## Mknk1 (MAP kinase-interacting serine/threonine-protein kinase 1), Rattus norvegicus

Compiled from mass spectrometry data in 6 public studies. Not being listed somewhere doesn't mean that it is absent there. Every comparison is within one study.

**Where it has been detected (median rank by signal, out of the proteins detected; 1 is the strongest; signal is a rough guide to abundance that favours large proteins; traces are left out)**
- heart; #3200 of 6500 (2 studies, 3200 to 3300)
- NR8383 cells; #3200 of 6000 (1 study)
- spinal cord; #3800 of 7100 (1 study)
- right ventricle; #3400 of 5300 (1 study)
- right atrium; #3500 of 5700 (1 study)
- left atrium; #3700 of 5600 (1 study)
- INS-1E cells; #5700 of 10000 (1 study)

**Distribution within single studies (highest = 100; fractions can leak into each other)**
- fractions of INS-1E cells: cytoplasm 100, whole 27

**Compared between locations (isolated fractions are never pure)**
- cytoplasm vs total lysate [Rattus norvegicus INS-1E cells]: 2.6-fold higher (n=3)
- membrane fraction vs total lysate [Rattus norvegicus INS-1E cells]: quantified only in total (n=3)